Title: Saccharomyces cerevisiae Ino eighty subunit 5 (IES5)

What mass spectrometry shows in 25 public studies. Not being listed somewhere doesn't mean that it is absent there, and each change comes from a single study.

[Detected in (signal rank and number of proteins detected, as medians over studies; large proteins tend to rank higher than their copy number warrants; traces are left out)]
- colonies  rank 1200 of 2500 (1 study)
- cultured cells  rank 2100 of 3800 (19 studies, middle half 1600 to 2200)

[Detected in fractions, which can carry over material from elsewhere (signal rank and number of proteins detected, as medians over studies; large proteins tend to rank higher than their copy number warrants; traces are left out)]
- cultured cells, nucleus  rank 740 of 3300 (1 study)
- cultured cells, chromatin  rank 1100 of 4000 (1 study)

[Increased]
- Hsf1 depletion with Msn2/Msn4 deletion vs wild type, at 37 °C for 60 min [Saccharomyces cerevisiae cells]: quantified only in Mutant pellet 37C (n=3)
- prior heat shock vs no heat shock, 1 h glucose starvation [haploid Saccharomyces cerevisiae cells grown in SCD medium]: 1.9x (n=4)

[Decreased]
- Zeocin vs untreated, in wild-type cells [chromatin fraction of alpha-factor G1-arrested Saccharomyces cerevisiae cells]: 3.5x (n=3)
- spe1 deletion vs wild type, both under 6 h nitrogen starvation [Saccharomyces cerevisiae BY4741 yeast cells]: 2.4x (n=4)

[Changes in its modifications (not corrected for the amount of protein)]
- T124 phosphorylation (P40060): 8 days of starvation vs exponential growth, both untreated [Saccharomyces cerevisiae cells grown in SD medium]: 6.5x higher (n=3)
- T124 phosphorylation (P40060): starvation vs exponential growth [Saccharomyces cerevisiae BY4741 cells]: 4.3x higher (n=2)